**Q66H24, Uncharacterized protein C9orf40 homolog, Rattus norvegicus**

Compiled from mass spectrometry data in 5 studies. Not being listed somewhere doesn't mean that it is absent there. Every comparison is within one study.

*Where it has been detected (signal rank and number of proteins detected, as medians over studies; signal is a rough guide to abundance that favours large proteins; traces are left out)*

• testis — no. 1000 of 3000 (4 studies, 680 to 1500)
• spermatids — no. 2500 of 4200 (1 study)
• spermatocytes — no. 2600 of 4300 (1 study)

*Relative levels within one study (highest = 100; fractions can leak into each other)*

• testis 100, lung 4, kidney 1

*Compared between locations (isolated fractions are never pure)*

• testis vs liver, both fresh frozen — Rattus norvegicus — quantified only in testis frozen (n=4)
• testis vs kidney — Rattus norvegicus — 100× higher (n=4)